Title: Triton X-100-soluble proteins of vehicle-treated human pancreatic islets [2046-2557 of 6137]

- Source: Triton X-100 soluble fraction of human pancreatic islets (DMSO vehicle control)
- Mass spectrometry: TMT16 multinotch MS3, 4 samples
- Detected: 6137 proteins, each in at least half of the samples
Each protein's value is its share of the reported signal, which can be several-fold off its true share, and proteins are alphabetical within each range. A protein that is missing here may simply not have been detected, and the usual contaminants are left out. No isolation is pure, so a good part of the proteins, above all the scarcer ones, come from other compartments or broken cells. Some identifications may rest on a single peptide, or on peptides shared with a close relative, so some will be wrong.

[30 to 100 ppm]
- AACS [Q86V21]; usual location: cytoplasm and cytosol
- AAK1 [Q2M2I8]; usual location: cell membrane and membrane
- AARS2 [Q5JTZ9]; usual location: mitochondrion
- AASDHPPT [Q9NRN7]; usual location: cytoplasm and cytosol
- ABCB1 [P08183]; usual location: cell membrane and apical cell membrane
- ABCB7 [O75027]; usual location: mitochondrion
- ABHD11 [Q8NFV4]; usual location: mitochondrion
- ABRACL [Q9P1F3]
- ACAP2 [Q15057]; usual location: cell membrane and endosome membrane
- ACOX1 [Q15067]; usual location: peroxisome
- ACSL3 [O95573]; usual location: mitochondrion and peroxisome
- ACYP1 [P07311]
- ADAM10 [O14672]; usual location: cell membrane and Golgi
- ADAM9 [Q13443]; usual location: cell membrane and secreted
- ADAMTSL2 [Q86TH1]; usual location: secreted
- ADSS2 [P30520]; usual location: cytoplasm and mitochondrion
- AGK [Q53H12]; usual location: mitochondrion
- AGL [P35573]; usual location: cytoplasm
- AGO1 [Q9UL18]; usual location: cytoplasm and p-body
- AGO2 [Q9UKV8]; usual location: cytoplasm and p-body
- AKAP9 [Q99996]; usual location: Golgi and cytoplasm
- AKR1B10 [O60218]; usual location: lysosome and secreted
- ALDH16A1 [Q8IZ83]
- ALDH4A1 [P30038]; usual location: mitochondrion
- ALG5 [Q9Y673]; usual location: endoplasmic reticulum
- ALOX5 [P09917]; usual location: cytoplasm and nucleus
- AMT [P48728]; usual location: mitochondrion
- AP3S1 [Q92572]; usual location: Golgi and cytoplasmic vesicle membrane
- APOH [P02749]; usual location: secreted
- APP [P05067]; usual location: cell membrane and membrane
- APPL1 [Q9UKG1]; usual location: early endosome membrane and nucleus
- ARG2 [P78540]; usual location: mitochondrion
- ARHGAP12 [Q8IWW6]
- ARHGDIB [P52566]; usual location: cytoplasm and cytosol
- ARHGEF10L [Q9HCE6]; usual location: cytoplasm
- ARHGEF16 [Q5VV41]; usual location: cytoplasm
- ARHGEF5 [Q12774]; usual location: cytoplasm and nucleus
- ARL6IP4 [Q66PJ3]; usual location: nucleus and nucleolus
- ARMC10 [Q8N2F6]; usual location: endoplasmic reticulum and mitochondrion
- ARMCX3 [Q9UH62]; usual location: mitochondrion and cytoplasm
- ARPIN [Q7Z6K5]; usual location: cell projection and lamellipodium
- AS3MT [Q9HBK9]; usual location: cytoplasm and cytosol
- ASPSCR1 [Q9BZE9]; usual location: endomembrane system and endoplasmic reticulum
- ASTN2 [O75129]; usual location: membrane and perikaryon
- ATG7 [O95352]; usual location: cytoplasm and preautophagosomal structure
- ATL1 [Q8WXF7]; usual location: endoplasmic reticulum and Golgi
- ATP2B4 [P23634]; usual location: cell membrane and cell projection
- ATP2C1 [P98194]; usual location: Golgi
- B3GAT3 [O94766]; usual location: Golgi
- B4GALT1 [P15291]; usual location: Golgi and cell membrane
- BACC1 [Q8IXM2]; usual location: nucleus
- BAG3 [O95817]; usual location: nucleus and cytoplasm
- BASP1 [P80723]; usual location: cell membrane and cell projection
- BCAP29 [Q9UHQ4]; usual location: endoplasmic reticulum
- BDH1 [Q02338]; usual location: mitochondrion
- BDH2 [Q9BUT1]; usual location: cytoplasm
- BSDC1 [Q9NW68]
- BSG [P35613]; usual location: melanosome and cell membrane
- C4B [P0C0L5]; usual location: secreted and synapse
- C8orf82 [Q6P1X6]
- CAPG [P40121]; usual location: nucleus and cytoplasm
- CAV1 [Q03135]; usual location: Golgi and cell membrane
- CAVIN1 [Q6NZI2]; usual location: membrane and caveola
- CBFB [Q13951]; usual location: nucleus
- CBX1 [P83916]; usual location: nucleus
- CBX5 [P45973]; usual location: nucleus and chromosome
- CCDC124 [Q96CT7]; usual location: cytoplasm and cytoskeleton
- CDC37 [Q16543]; usual location: cytoplasm
- CDC42BPB [Q9Y5S2]; usual location: cytoplasm and cell membrane
- CDK17 [Q00537]
- CEL [P19835]; usual location: secreted
- CETN2 [P41208]; usual location: cytoplasm and cytoskeleton
- CFAP20 [Q9Y6A4]; usual location: nucleus and cytoplasm
- CFDP1 [Q9UEE9]; usual location: chromosome and centromere
- CHD4 [Q14839]; usual location: nucleus and cytoplasm
- CHDH [Q8NE62]; usual location: mitochondrion
- CHMP2B [Q9UQN3]; usual location: cytoplasm and cytosol
- CHN1 [P15882]
- CIAPIN1 [Q6FI81]; usual location: cytoplasm and nucleus
- CLCC1 [Q96S66]; usual location: endoplasmic reticulum
- CLCN3 [P51790]; usual location: early endosome membrane and late endosome membrane
- CLGN [O14967]; usual location: endoplasmic reticulum
- CLIP2 [Q9UDT6]; usual location: cytoplasm and cytoskeleton
- CLPB [Q9H078]; usual location: mitochondrion
- CLPTM1 [O96005]; usual location: membrane
- CNBP [P62633]; usual location: nucleus and cytoplasm
- CNRIP1 [Q96F85]
- COG1 [Q8WTW3]; usual location: Golgi
- COG3 [Q96JB2]; usual location: Golgi
- COG4 [Q9H9E3]; usual location: cytoplasm and cytosol
- COG6 [Q9Y2V7]; usual location: Golgi
- COG7 [P83436]; usual location: Golgi
- COL3A1 [P02461]; usual location: secreted and extracellular space
- COL6A2 [P12110]; usual location: secreted and extracellular space
- COMMD10 [Q9Y6G5]; usual location: cytoplasm and nucleus
- COMMD3 [Q9UBI1]; usual location: cytoplasm and nucleus
- COMMD4 [Q9H0A8]; usual location: cytoplasm and nucleus
- COPG2 [Q9UBF2]; usual location: cytoplasm and cytosol
- COPS9 [Q8WXC6]; usual location: nucleus and cytoplasm
- COQ9 [O75208]; usual location: mitochondrion
- COX20 [Q5RI15]; usual location: mitochondrion
- CPA1 [P15085]; usual location: secreted
- CPB1 [P15086]; usual location: secreted and zymogen granule lumen
- CPSF7 [Q8N684]; usual location: nucleus and cytoplasm
- CRAT [P43155]; usual location: endoplasmic reticulum and peroxisome
- CREB1 [P16220]; usual location: nucleus
- CRK [P46108]; usual location: cytoplasm and cell membrane
- CRP [P02741]; usual location: secreted
- CRYBA2 [P53672]
- CRYZL1 [O95825]; usual location: early endosome
- CSNK1A1 [P48729]; usual location: cytoplasm and cytoskeleton
- CTPS2 [Q9NRF8]
- CYB5B [O43169]; usual location: mitochondrion
- CYP51A1 [Q16850]; usual location: endoplasmic reticulum and microsome membrane
- CYSTM1 [Q9H1C7]; usual location: membrane
- DBT [P11182]; usual location: mitochondrion
- DCK [P27707]; usual location: nucleus
- DCTN6 [O00399]; usual location: cytoplasm and cytoskeleton
- DDI2 [Q5TDH0]; usual location: cytoplasm and cytosol
- DDX24 [Q9GZR7]; usual location: cytoplasm and nucleus
- DGUOK [Q16854]; usual location: mitochondrion
- DHX30 [Q7L2E3]; usual location: cytoplasm and mitochondrion
- DIAPH1 [O60610]; usual location: cell membrane and cell projection
- DIP2B [Q9P265]; usual location: cell projection and dendrite
- DLG1 [Q12959]; usual location: cell membrane and basolateral cell membrane
- DMXL2 [Q8TDJ6]; usual location: cytoplasmic vesicle and secretory vesicle
- DNAJA4 [Q8WW22]; usual location: membrane
- DNAJB9 [Q9UBS3]; usual location: endoplasmic reticulum
- DNAJC1 [Q96KC8]; usual location: endoplasmic reticulum and nucleus
- DNAJC19 [Q96DA6]; usual location: mitochondrion
- DNAJC7 [Q99615]; usual location: cytoplasm and nucleus
- DST [Q03001]; usual location: cytoplasm and cytoskeleton
- DYNC1I1 [O14576]; usual location: cytoplasm and chromosome
- DYNLT3 [P51808]; usual location: nucleus and cytoplasm
- ECHDC1 [Q9NTX5]; usual location: cytoplasm and cytosol
- EFHD2 [Q96C19]; usual location: membrane raft
- EHBP1 [Q8NDI1]; usual location: cytoplasm and membrane
- EHD2 [Q9NZN4]; usual location: cell membrane and membrane
- EIF2B1 [Q14232]; usual location: cytoplasm and cytosol
- EIF2B3 [Q9NR50]; usual location: cytoplasm and cytosol
- EIF4G3 [O43432]
- EIPR1 [Q53HC9]; usual location: Golgi
- EMC1 [Q8N766]; usual location: endoplasmic reticulum
- EMC7 [Q9NPA0]; usual location: endoplasmic reticulum
- EMC8 [O43402]; usual location: endoplasmic reticulum
- EPN1 [Q9Y6I3]; usual location: cytoplasm and cell membrane
- EPS15 [P42566]; usual location: cytoplasm and cell membrane
- EPS15L1 [Q9UBC2]; usual location: cell membrane and nucleus
- ERAP1 [Q9NZ08]; usual location: endoplasmic reticulum
- ERLEC1 [Q96DZ1]; usual location: endoplasmic reticulum
- ESYT2 [A0FGR8]; usual location: cell membrane and endoplasmic reticulum
- EXOC1 [Q9NV70]; usual location: midbody and midbody ring
- EXOC3 [O60645]; usual location: cytoplasm and perinuclear region
- EXOC4 [Q96A65]; usual location: midbody and midbody ring
- EXOSC9 [Q06265]; usual location: cytoplasm and nucleus
- F11R [Q9Y624]; usual location: cell junction and tight junction
- FABP4 [P15090]; usual location: cytoplasm and nucleus
- FADS2 [O95864]; usual location: endoplasmic reticulum
- FAM162A [Q96A26]; usual location: mitochondrion
- FAM210B [Q96KR6]; usual location: mitochondrion
- FHIT [P49789]; usual location: cytoplasm and mitochondrion
- FKBP9 [O95302]; usual location: endoplasmic reticulum
- FNDC3A [Q9Y2H6]; usual location: Golgi
- FNDC3B [Q53EP0]; usual location: membrane
- FXR2 [P51116]; usual location: cytoplasm and cytoplasmic ribonucleoprotein granule
- FXYD2 [P54710]; usual location: membrane
- GADD45GIP1 [Q8TAE8]; usual location: mitochondrion and nucleus
- GALC [P54803]; usual location: lysosome
- GALM [Q96C23]; usual location: cytoplasm
- GALNS [P34059]; usual location: lysosome
- GBF1 [Q92538]; usual location: Golgi and endoplasmic reticulum
- GCLC [P48506]
- GDF15 [Q99988]; usual location: secreted
- GGA2 [Q9UJY4]; usual location: Golgi and endosome membrane
- GGH [Q92820]; usual location: secreted and extracellular space
- GLA [P06280]; usual location: lysosome
- GLRX [P35754]; usual location: cytoplasm
- GLRX3 [O76003]; usual location: cytoplasm and cytosol
- GLRX5 [Q86SX6]; usual location: mitochondrion
- GNA13 [Q14344]; usual location: cell membrane and melanosome
- GNAI3 [P08754]; usual location: cytoplasm and cell membrane
- GOLGA3 [Q08378]; usual location: cytoplasm and Golgi
- GOLGA5 [Q8TBA6]; usual location: Golgi
- GOLPH3L [Q9H4A5]; usual location: Golgi
- GOSR2 [O14653]; usual location: Golgi and endoplasmic reticulum
- GPNMB [Q14956]; usual location: cell membrane and melanosome membrane
- GPRIN1 [Q7Z2K8]; usual location: cell membrane and cell projection
- GRN [P28799]; usual location: secreted and lysosome
- GRSF1 [Q12849]; usual location: mitochondrion and cytoplasm
- GTPBP1 [O00178]; usual location: cytoplasm
- GUK1 [Q16774]; usual location: photoreceptor inner segment and cytoplasm
- H2AZ1 [P0C0S5]; usual location: nucleus and chromosome
- HBS1L [Q9Y450]; usual location: cytoplasm
- HDAC2 [Q92769]; usual location: nucleus and cytoplasm
- HDDC2 [Q7Z4H3]
- HDGFL2 [Q7Z4V5]; usual location: nucleus and cytoplasm
- HLA-C [P10321]; usual location: cell membrane and endoplasmic reticulum
- HNRNPLL [Q8WVV9]
- HOOK1 [Q9UJC3]; usual location: cytoplasm and cytoskeleton
- HS1BP3 [Q53T59]
- HSDL1 [Q3SXM5]; usual location: mitochondrion
- HSPA2 [P54652]; usual location: cytoplasm and cytoskeleton
- HSPBP1 [Q9NZL4]
- HTATSF1 [O43719]; usual location: nucleus and chromosome
- IGF2R [P11717]; usual location: Golgi and endosome membrane
- ILVBL [A1L0T0]; usual location: endoplasmic reticulum
- INPP1 [P49441]
- IPO9 [Q96P70]; usual location: cytoplasm and nucleus
- IRF2BP2 [Q7Z5L9]; usual location: cytoplasm and nucleus
- ISCA1 [Q9BUE6]; usual location: mitochondrion
- ISCU [Q9H1K1]; usual location: mitochondrion and cytoplasm
- ISOC2 [Q96AB3]; usual location: cytoplasm and nucleus
- ITGA1 [P56199]; usual location: membrane
- ITGA3 [P26006]; usual location: cell membrane and cell projection
- ITM2B [Q9Y287]; usual location: Golgi and cell membrane
- ITPR3 [Q14573]; usual location: endoplasmic reticulum and cytoplasmic vesicle
- JPT2 [Q9H910]; usual location: cytoplasm and nucleus
- JUP [P14923]; usual location: cell junction and adherens junction
- KDM3B [Q7LBC6]; usual location: nucleus
- KIF1A [Q12756]; usual location: cytoplasm and cytoskeleton
- KIF21A [Q7Z4S6]; usual location: cytoplasm and cytoskeleton
- KLC4 [Q9NSK0]; usual location: cytoplasm and cytoskeleton
- KPNA3 [O00505]; usual location: cytoplasm and nucleus
- LAMTOR5 [O43504]; usual location: lysosome and cytoplasm
- LCP1 [P13796]; usual location: cytoplasm and cytoskeleton
- LGALSL [Q3ZCW2]
- LPCAT3 [Q6P1A2]; usual location: endoplasmic reticulum
- LSM14A [Q8ND56]; usual location: cytoplasm and p-body
- LSM8 [O95777]; usual location: nucleus
- LSS [P48449]; usual location: endoplasmic reticulum
- MAN2A1 [Q16706]; usual location: Golgi
- MAP1A [P78559]; usual location: cytoplasm and cytoskeleton
- MAP1LC3A [Q9H492]; usual location: cytoplasmic vesicle and autophagosome membrane
- MAP2K2 [P36507]; usual location: cytoplasm and membrane
- MAP2K3 [P46734]
- MAP2K4 [P45985]; usual location: cytoplasm and nucleus
- MARCKSL1 [P49006]; usual location: cytoplasm and cytoskeleton
- MAT2B [Q9NZL9]
- MBP [P02686]; usual location: myelin membrane and nucleus
- MCCC1 [Q96RQ3]; usual location: mitochondrion
- MDP1 [Q86V88]
- METAP2 [P50579]; usual location: cytoplasm
- MGMT [P16455]; usual location: nucleus
- MIA2 [Q96PC5]; usual location: endoplasmic reticulum
- MICAL3 [Q7RTP6]; usual location: cytoplasm and cell cortex
- MLYCD [O95822]; usual location: cytoplasm and mitochondrion
- MON2 [Q7Z3U7]; usual location: early endosome membrane
- MPI [P34949]; usual location: cytoplasm
- MRE11 [P49959]; usual location: nucleus and chromosome
- MRPL1 [Q9BYD6]; usual location: mitochondrion
- MRPL11 [Q9Y3B7]; usual location: mitochondrion
- MRPL13 [Q9BYD1]; usual location: mitochondrion
- MRPL14 [Q6P1L8]; usual location: mitochondrion
- MRPL2 [Q5T653]; usual location: mitochondrion
- MRPL20 [Q9BYC9]; usual location: mitochondrion
- MRPL24 [Q96A35]; usual location: mitochondrion
- MRPL39 [Q9NYK5]; usual location: mitochondrion
- MRPL40 [Q9NQ50]; usual location: mitochondrion
- MRPL41 [Q8IXM3]; usual location: mitochondrion
- MRPL46 [Q9H2W6]; usual location: mitochondrion
- MRPL50 [Q8N5N7]; usual location: mitochondrion
- MRPL53 [Q96EL3]; usual location: mitochondrion
- MRPL57 [Q9BQC6]; usual location: mitochondrion
- MRPL58 [Q14197]; usual location: mitochondrion
- MRPL9 [Q9BYD2]; usual location: mitochondrion
- MRPS22 [P82650]; usual location: mitochondrion
- MRPS9 [P82933]; usual location: mitochondrion
- MRRF [Q96E11]; usual location: mitochondrion
- MT1F [P04733]
- MTARC2 [Q969Z3]; usual location: mitochondrion and peroxisome
- MTHFS [P49914]; usual location: cytoplasm
- MTMR9 [Q96QG7]; usual location: cytoplasm and cell projection
- MTPN [P58546]; usual location: cytoplasm and nucleus
- MTRES1 [Q9P0P8]; usual location: mitochondrion
- MTX1 [Q13505]; usual location: membrane and mitochondrion
- MYCBP2 [O75592]; usual location: nucleus and cell projection
- MYOF [Q9NZM1]; usual location: cell membrane and nucleus
- NAA10 [P41227]; usual location: cytoplasm and nucleus
- NAE1 [Q13564]; usual location: cell membrane
- NAPB [Q9H115]; usual location: membrane
- NAXD [Q8IW45]; usual location: mitochondrion
- NBEA [Q8NFP9]; usual location: cytoplasm and membrane
- NCBP1 [Q09161]; usual location: nucleus and cytoplasm
- NCK1 [P16333]; usual location: cytoplasm and endoplasmic reticulum
- NDRG1 [Q92597]; usual location: cytoplasm and cytosol
- NDUFB3 [O43676]; usual location: mitochondrion
- NDUFB7 [P17568]; usual location: mitochondrion
- NEK9 [Q8TD19]; usual location: cytoplasm and nucleus
- NFIC [P08651]; usual location: nucleus
- NIPSNAP1 [Q9BPW8]; usual location: mitochondrion
- NIPSNAP3A [Q9UFN0]; usual location: cytoplasm and cytosol
- NISCH [Q9Y2I1]; usual location: cell membrane and cytoplasm
- NIT1 [Q86X76]; usual location: mitochondrion and cytoplasm
- NLRC3 [Q7RTR2]; usual location: cytoplasm
- NPEPL1 [Q8NDH3]
- NRAS [P01111]; usual location: cell membrane and Golgi
- NRDC [O43847]; usual location: mitochondrion and cell projection
- NSDHL [Q15738]; usual location: endoplasmic reticulum and lipid droplet
- NSUN2 [Q08J23]; usual location: nucleus and nucleolus
- NT5C2 [P49902]; usual location: cytoplasm and cytosol
- NT5DC1 [Q5TFE4]
- NT5DC2 [Q9H857]; usual location: cytoplasm
- NUDCD1 [Q96RS6]; usual location: cytoplasm and nucleus
- NUDCD2 [Q8WVJ2]; usual location: chromosome and centromere
- NUDT14 [O95848]; usual location: cytoplasm
- NUMA1 [Q14980]; usual location: nucleus and nucleoplasm
- NUP214 [P35658]; usual location: nucleus and nuclear pore complex
- NUP58 [Q9BVL2]; usual location: nucleus and nuclear pore complex
- OCRL [Q01968]; usual location: cytoplasmic vesicle and phagosome membrane
- OPTN [Q96CV9]; usual location: cytoplasm and perinuclear region
- OS9 [Q13438]; usual location: endoplasmic reticulum
- OSGEP [Q9NPF4]; usual location: cytoplasm and nucleus
- OSTF1 [Q92882]; usual location: cytoplasm
- PAIP1 [Q9H074]; usual location: cytoplasm
- PAK1 [Q13153]; usual location: cytoplasm and cell junction
- PAM16 [Q9Y3D7]; usual location: mitochondrion
- PANK4 [Q9NVE7]; usual location: cytoplasm
- PARPBP [Q9NWS1]; usual location: cytoplasm and nucleus
- PBDC1 [Q9BVG4]
- PBRM1 [Q86U86]; usual location: nucleus
- PBXIP1 [Q96AQ6]; usual location: cytoplasm and cytoskeleton
- PCM1 [Q15154]; usual location: cytoplasm and cytoskeleton
- PDE12 [Q6L8Q7]; usual location: mitochondrion
- PDIA5 [Q14554]; usual location: endoplasmic reticulum
- PDLIM2 [Q96JY6]; usual location: cytoplasm and nucleus
- PECAM1 [P16284]; usual location: cell membrane and membrane raft
- PEX11B [O96011]; usual location: peroxisome
- PFN3 [P60673]; usual location: cytoplasm and cytoskeleton
- PHF5A [Q7RTV0]; usual location: nucleus
- PHKB [Q93100]; usual location: cell membrane
- PHYHIPL [Q96FC7]
- PIGT [Q969N2]; usual location: endoplasmic reticulum
- PITPNC1 [Q9UKF7]; usual location: cytoplasm
- PLAA [Q9Y263]; usual location: nucleus and cytoplasm
- PLIN2 [Q99541]; usual location: membrane and lipid droplet
- PLOD2 [O00469]; usual location: rough endoplasmic reticulum membrane
- PLOD3 [O60568]; usual location: rough endoplasmic reticulum and endoplasmic reticulum
- PMPCB [O75439]; usual location: mitochondrion
- POFUT1 [Q9H488]; usual location: endoplasmic reticulum
- POGLUT1 [Q8NBL1]; usual location: endoplasmic reticulum
- POGLUT3 [Q7Z4H8]; usual location: endoplasmic reticulum
- PPM1B [O75688]; usual location: cytoplasm and cytosol
- PPP1R2 [P41236]
- PPP1R21 [Q6ZMI0]; usual location: early endosome
- PPP6R3 [Q5H9R7]; usual location: cytoplasm and nucleus
- PRG4 [Q92954]; usual location: secreted
- PRKAA1 [Q13131]; usual location: cytoplasm and nucleus
- PRKAG1 [P54619]
- PRKRA [O75569]; usual location: cytoplasm and perinuclear region
- PRPF31 [Q8WWY3]; usual location: nucleus and cajal body
- PRPS2 [P11908]
- PRRC2C [Q9Y520]; usual location: cytoplasm and stress granule
- PRSS1 [P07477]; usual location: secreted and extracellular space
- PRSS23 [O95084]; usual location: secreted
- PRSS3 [P35030]; usual location: secreted
- PRUNE1 [Q86TP1]; usual location: cytoplasm and nucleus
- PSAT1 [Q9Y617]
- PSIP1 [O75475]; usual location: nucleus
- PSMB2 [P49721]; usual location: cytoplasm and nucleus
- PSMB3 [P49720]; usual location: cytoplasm and nucleus
- PSMB4 [P28070]; usual location: cytoplasm and nucleus
- PSMD9 [O00233]
- PSME3 [P61289]; usual location: nucleus and cytoplasm
- PTCD3 [Q96EY7]; usual location: mitochondrion
- PTK2 [Q05397]; usual location: cell junction and focal adhesion
- PTPN1 [P18031]; usual location: endoplasmic reticulum
- PTS [Q03393]
- RAB12 [Q6IQ22]; usual location: recycling endosome membrane and lysosome
- RAB3GAP1 [Q15042]; usual location: cytoplasm and endoplasmic reticulum
- RAB4B [P61018]; usual location: cell membrane and early endosome membrane
- RABGGTA [Q92696]
- RABGGTB [P53611]
- RAD23A [P54725]; usual location: nucleus
- RAD50 [Q92878]; usual location: nucleus and chromosome
- RANGAP1 [P46060]; usual location: cytoplasm and nucleus
- RAP1GAP [P47736]; usual location: Golgi
- RBM47 [A0AV96]; usual location: nucleus and cytoplasm
- RBPMS [Q93062]; usual location: nucleus and cytoplasm
- RCN3 [Q96D15]; usual location: endoplasmic reticulum
- RECQL [P46063]; usual location: nucleus
- RER1 [O15258]; usual location: Golgi
- RGL3 [Q3MIN7]
- RGN [Q15493]; usual location: cytoplasm
- ROCK2 [O75116]; usual location: cytoplasm and cell membrane
- RPAP3 [Q9H6T3]
- RPRD1B [Q9NQG5]; usual location: nucleus
- RPS27L [Q71UM5]
- RRAGA [Q7L523]; usual location: cytoplasm and nucleus
- RSU1 [Q15404]
- RUFY1 [Q96T51]; usual location: early endosome membrane
- RUSF1 [Q96GQ5]; usual location: membrane
- S100A4 [P26447]; usual location: secreted and nucleus
- SARG [Q9BW04]; usual location: cytoplasm
- SARS2 [Q9NP81]; usual location: mitochondrion
- SCD5 [Q86SK9]; usual location: endoplasmic reticulum
- SCO1 [O75880]; usual location: mitochondrion
- SCOC [Q9UIL1]; usual location: Golgi and cytoplasm
- SCRN2 [Q96FV2]
- SCYL1 [Q96KG9]; usual location: cytoplasm and cytoskeleton
- SDS [P20132]; usual location: cytoplasm
- SDSL [Q96GA7]
- SEC11A [P67812]; usual location: endoplasmic reticulum
- SEC11C [Q9BY50]; usual location: endoplasmic reticulum
- SEC23A [Q15436]; usual location: cytoplasmic vesicle and copii-coated vesicle membrane
- SEC24A [O95486]; usual location: cytoplasmic vesicle and copii-coated vesicle membrane
- SEC63 [Q9UGP8]; usual location: endoplasmic reticulum
- SEPTIN5 [Q99719]; usual location: cytoplasm and cytoskeleton
- SETD3 [Q86TU7]; usual location: cytoplasm and nucleus
- SEZ6L2 [Q6UXD5]; usual location: cell membrane and endoplasmic reticulum
- SGPL1 [O95470]; usual location: endoplasmic reticulum
- SH3BGRL2 [Q9UJC5]; usual location: nucleus
- SLC25A10 [Q9UBX3]; usual location: mitochondrion
- SLC30A9 [Q6PML9]; usual location: mitochondrion and nucleus
- SLC35A4 [L0R6Q1]; usual location: mitochondrion
- SLC35B2 [Q8TB61]; usual location: Golgi
- SLC39A14 [Q15043]; usual location: cell membrane and apical cell membrane
- SLC7A2 [P52569]; usual location: cell membrane
- SLC7A5 [Q01650]; usual location: apical cell membrane and cell membrane
- SMARCA2 [P51531]; usual location: nucleus
- SMC3 [Q9UQE7]; usual location: nucleus and chromosome
- SNRPC [P09234]; usual location: nucleus
- SNX27 [Q96L92]; usual location: early endosome membrane and cytoplasm
- SORT1 [Q99523]; usual location: Golgi and endosome membrane
- SPAG9 [O60271]; usual location: cytoplasm and perinuclear region
- SPART [Q8N0X7]; usual location: cytoplasm and midbody
- SQLE [Q14534]; usual location: microsome membrane and endoplasmic reticulum
- SRA1 [Q9HD15]; usual location: nucleus and cytoplasm
- SRM [P19623]
- SRP19 [P09132]; usual location: cytoplasm and nucleus
- STAM2 [O75886]; usual location: cytoplasm and early endosome membrane
- STUB1 [Q9UNE7]; usual location: cytoplasm and nucleus
- STX5 [Q13190]; usual location: endoplasmic reticulum and Golgi
- SUMF1 [Q8NBK3]; usual location: endoplasmic reticulum
- SUPV3L1 [Q8IYB8]; usual location: nucleus and mitochondrion
- SURF1 [Q15526]; usual location: mitochondrion
- SWAP70 [Q9UH65]; usual location: cytoplasm and cell membrane
- SYNJ2BP [P57105]; usual location: mitochondrion
- SYPL1 [Q16563]; usual location: cytoplasmic vesicle membrane and melanosome
- SYTL1 [Q8IYJ3]; usual location: cell membrane
- TACC1 [O75410]; usual location: cytoplasm and nucleus
- TAF15 [Q92804]; usual location: nucleus and cytoplasm
- TAX1BP1 [Q86VP1]; usual location: cytoplasm and mitochondrion
- TAX1BP3 [O14907]; usual location: cytoplasm and nucleus
- TBL1XR1 [Q9BZK7]; usual location: nucleus
- TCEAL4 [Q96EI5]; usual location: nucleus
- TCERG1 [O14776]; usual location: nucleus
- THNSL1 [Q8IYQ7]
- TIMM13 [Q9Y5L4]; usual location: mitochondrion
- TIMM50 [Q3ZCQ8]; usual location: mitochondrion and nucleus
- TM9SF1 [O15321]; usual location: lysosome and cytoplasmic vesicle
- TMED1 [Q13445]; usual location: cell membrane and endoplasmic reticulum
- TMED3 [Q9Y3Q3]; usual location: endoplasmic reticulum and Golgi
- TMEM106B [Q9NUM4]; usual location: late endosome membrane and lysosome
- TMEM11 [P17152]; usual location: mitochondrion
- TMEM245 [Q9H330]; usual location: membrane
- TMEM43 [Q9BTV4]; usual location: endoplasmic reticulum and nucleus
- TMEM63C [Q9P1W3]; usual location: endoplasmic reticulum and cell membrane
- TMEM65 [Q6PI78]; usual location: cell membrane and mitochondrion
- TMF1 [P82094]; usual location: cytoplasm and nucleus
- TMOD3 [Q9NYL9]; usual location: cytoplasm and cytoskeleton
- TNFAIP8 [O95379]; usual location: cytoplasm
- TOE1 [Q96GM8]; usual location: nucleus and nucleolus
- TOM1L1 [O75674]; usual location: Golgi and endosome membrane
- TOM1L2 [Q6ZVM7]
- TOMM20 [Q15388]; usual location: mitochondrion
- TOMM40 [O96008]; usual location: mitochondrion
- TOMM6 [Q96B49]; usual location: mitochondrion
- TOP2B [Q02880]; usual location: nucleus and nucleolus
- TOR1AIP2 [Q8NFQ8]; usual location: endoplasmic reticulum and nucleus
- TRA2B [P62995]; usual location: nucleus
- TRAM1 [Q15629]; usual location: endoplasmic reticulum
- TRMT11 [Q7Z4G4]; usual location: cytoplasm
- TSC1 [Q92574]; usual location: lysosome and cytoplasm
- TSC22D4 [Q9Y3Q8]; usual location: nucleus and cytoplasm
- TSFM [P43897]; usual location: mitochondrion
- TSNAX [Q99598]; usual location: cytoplasm and perinuclear region
- TSPAN31 [Q12999]; usual location: membrane
- TSPAN7 [P41732]; usual location: membrane
- TST [Q16762]; usual location: mitochondrion
- TTC1 [Q99614]
- TUBG1 [P23258]; usual location: cytoplasm and cytoskeleton
- TYMP [P19971]
- UAP1L1 [Q3KQV9]
- UBE2O [Q9C0C9]; usual location: cytoplasm and nucleus
- UBE3A [Q05086]; usual location: cytoplasm and nucleus
- UBE4A [Q14139]; usual location: cytoplasm
- UBL4A [P11441]; usual location: cytoplasm and cytosol
- UBQLN1 [Q9UMX0]; usual location: cytoplasm and nucleus
- UBXN4 [Q92575]; usual location: endoplasmic reticulum and nucleus
- UBXN7 [O94888]; usual location: nucleus
- UFSP2 [Q9NUQ7]; usual location: endoplasmic reticulum and cytoplasm
- UNC45A [Q9H3U1]; usual location: cytoplasm and perinuclear region
- UQCC2 [Q9BRT2]; usual location: mitochondrion
- UQCR11 [O14957]; usual location: mitochondrion
- VAMP8 [Q9BV40]; usual location: lysosome and early endosome membrane
- VPS28 [Q9UK41]; usual location: cell membrane and late endosome membrane
- VPS36 [Q86VN1]; usual location: cytoplasm and endosome
- VPS37A [Q8NEZ2]; usual location: late endosome membrane and nucleus
- VPS39 [Q96JC1]; usual location: cytoplasm and lysosome
- VPS4B [O75351]; usual location: late endosome membrane
- VPS53 [Q5VIR6]; usual location: Golgi and endosome membrane
- WASH3P [C4AMC7]; usual location: early endosome and early endosome membrane
- WASHC4 [Q2M389]; usual location: early endosome
- WASHC5 [Q12768]; usual location: cytoplasm and cytosol
- WASL [O00401]; usual location: cytoplasm and cytoskeleton
- WNK1 [Q9H4A3]; usual location: cytoplasm and nucleus
- XPO7 [Q9UIA9]; usual location: cytoplasm and nucleus
- XPOT [O43592]; usual location: nucleus and cytoplasm
- XRN2 [Q9H0D6]; usual location: nucleus and nucleolus
- YARS2 [Q9Y2Z4]; usual location: mitochondrion
- YTHDF3 [Q7Z739]; usual location: cytoplasm and cytosol
- ZC3HAV1 [Q7Z2W4]; usual location: cytoplasm and nucleus